**Drosophila melanogaster CanB2 Calcineurin subunit B type 2 [Q24214]**

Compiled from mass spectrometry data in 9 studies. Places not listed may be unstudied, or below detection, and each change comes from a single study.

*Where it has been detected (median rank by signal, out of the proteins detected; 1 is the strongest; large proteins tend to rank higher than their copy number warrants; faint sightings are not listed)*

- preblastoderm embryo extract [rank 510 of 2500 (1 study)]
- whole body [rank 920 of 3100 (3 studies, 910 to 2200)]
- head [rank 2200 of 5800 (2 studies, 1500 to 2900)]
- larva [rank 2500 of 5100 (2 studies, 2200 to 2800)]
- prepupa [rank 3300 of 6900 (1 study)]
- testis [rank 3400 of 5700 (1 study)]

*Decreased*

- P. entomophila infection (6 h) vs uninfected, in dissected guts of adult male Drosophila melanogaster: 2x (n=5)
- P. entomophila infection (16 h) vs uninfected, in dissected guts of adult male Drosophila melanogaster: 1.8x (n=5)